# Serum tryptophan-pathway and microbial metabolites in human gallstone disease with Liver-Gallbladder Damp-Heat syndrome versus healthy adults

Fasting serum from adults with gallstones, classified under the traditional Chinese medicine pattern 'Liver-Gallbladder Damp-Heat', was compared with serum from healthy adults. The samples were run on a targeted LC-MS/MS panel for tryptophan metabolites, microbial products, sphingoid bases, polyamines and organic acids. 'Damp-Heat' is a clinical pattern diagnosis in traditional Chinese medicine, often applied to more inflammatory presentations.

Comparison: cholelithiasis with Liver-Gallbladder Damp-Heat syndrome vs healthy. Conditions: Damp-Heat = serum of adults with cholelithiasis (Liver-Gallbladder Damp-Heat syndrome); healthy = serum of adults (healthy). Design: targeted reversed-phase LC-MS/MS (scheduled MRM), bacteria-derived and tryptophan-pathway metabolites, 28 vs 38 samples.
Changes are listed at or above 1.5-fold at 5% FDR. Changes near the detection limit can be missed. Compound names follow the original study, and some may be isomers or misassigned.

Of 30 compounds tested, 3 were higher and 2 lower in “Damp-Heat” than in “healthy”.

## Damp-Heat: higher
Spermidine: 2.8x, 28/28 agree; Sphingosine: 1.6x, 21/28 agree; Biliverdin: 1.5x, 22/28 agree.

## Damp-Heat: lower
Salicylic acid: 2.9x, 28/28 agree; Benzoic acid: 1.7x, 24/28 agree.

Patients have higher spermidine, sphingosine and biliverdin, a product of heme breakdown that is normally reduced to bilirubin. Salicylic and benzoic acid are lower; both largely come from plant foods and food preservatives, so diet may contribute. Spermidine is also released from blood cells during clotting. The 38 healthy-control samples exceed the 33 controls recruited, so some are likely repeat measurements rather than separate individuals.